## leuC, 3-isopropylmalate dehydratase large subunit in Escherichia coli [P0A6A6]

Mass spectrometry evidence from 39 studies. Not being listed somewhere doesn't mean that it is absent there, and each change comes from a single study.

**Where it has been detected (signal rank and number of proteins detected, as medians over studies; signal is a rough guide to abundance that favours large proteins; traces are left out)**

- cultured cells — no. 220 of 1600 (33 studies, middle half 140 to 1000)
- biofilm — no. 1100 of 2400 (1 study)
- cultured cells (Escherichia coli with Piromyces finnis) — no. 1000 of 1600 (1 study)

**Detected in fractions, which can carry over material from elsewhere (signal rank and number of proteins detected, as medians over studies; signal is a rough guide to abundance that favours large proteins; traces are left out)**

- cultured cells, OOPS interphase — no. 91 of 1100 (1 study)
- cultured cells, protein aggregates — no. 240 of 2400 (1 study)
- cultured cells, soluble fraction — no. 320 of 2100 (1 study)
- culture medium (Escherichia phage lambda with Escherichia coli) — no. 310 of 1500 (1 study)
- cultured cells, insoluble fraction — no. 530 of 2200 (1 study)

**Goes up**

- Escherichia coli K-12 MG1655 cells grown in Gutnick minimal medium and nitrogen-starved for 24 h | sdsR deletion vs wild type | 1.7-fold (n=3)
- Escherichia coli ATCC 25922 grown to early stationary phase in Mueller-Hinton broth | nitroxoline-resistant mutant M7 vs wild type | 7.2-fold (n=4)
- Escherichia coli K-12 MG1655 cultures | lon E240K suppressor vs rnpA49 parent, both at 40 C | 3.1-fold (n=2)
- Escherichia coli K-12 MG1655 cultures | 5x rnpA49 amplification vs rnpA49 parent, both at 40 C | 2-fold (n=2)
- Escherichia coli K-12 MG1655 cultures in minimal medium | 0.95 mM glyphosate from start (chronic) vs vehicle control | 2.3-fold (n=3)
- Escherichia coli ATCC 25922 cells grown in LB to early stationary phase | corramycin (0.125x MIC) vs DMSO | 1.7-fold (n=4)
- engineered formatotrophic Escherichia coli K4 strains carrying the mevalonate pathway plasmid | K4M* strain vs K4e parental strain, during mevalonate production | 1.6-fold (n=4)

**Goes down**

- Escherichia coli K-12 cells | norvaline added vs no addition, editing-deficient IleRS with clpB deletion | 2.1-fold (n=4)
- Escherichia coli K-12 cells | norvaline added vs no addition, editing-deficient IleRS | 2.2-fold (n=4)
- Escherichia coli K-12 DH5α cells grown in M9LB medium | exponential phase vs lag phase | 2.3-fold (n=3)
- Escherichia coli K-12 DH5α cells grown in M9LB medium | early stationary phase vs exponential phase | 2.3-fold (n=3)
- OOPS interphase (protein-RNA adducts) from UV-cross-linked Escherichia coli K-12 DH5α cells grown in M9LB medium | exponential phase vs lag phase | 2.3-fold (n=3)
- OOPS interphase (protein-RNA adducts) from UV-cross-linked Escherichia coli K-12 DH5α cells grown in M9LB medium | early stationary phase vs exponential phase | 1.6-fold (n=3)
- engineered formatotrophic Escherichia coli K4 strains | evolved K4Me1 vs K4e parental strain | 3.1-fold (n=3)
- engineered formatotrophic Escherichia coli K4 strains | evolved K4Me2 vs K4e parental strain | 6.1-fold (n=3)
- Escherichia coli BW25113 cells grown in M9 minimal medium | glucose plus casamino acids vs glucose only, wild type | 24-fold (n=3)
- Escherichia coli BW25113 cells grown in M9 minimal medium | glucose plus casamino acids vs glucose only, argR deletion | 15-fold (n=3)
- Escherichia coli cells grown in M9 minimal medium | glucose plus casamino acids vs glucose only, strain LY177 | 15-fold (n=3)
- Escherichia coli BW25113 cells grown in Mueller Hinton broth, exponential phase | tolC ybjP double deletion vs wild type, exponential phase | 2-fold (n=3)
- Escherichia coli BW25113 cells grown in Mueller Hinton broth, stationary phase | tolC ybjP double deletion vs wild type, stationary phase | 2.4-fold (n=3)
- soluble fraction of E. coli delta metC cells grown in minimal medium to stationary phase | Resc4 expression vs natural metC expression | 1.6-fold (n=3)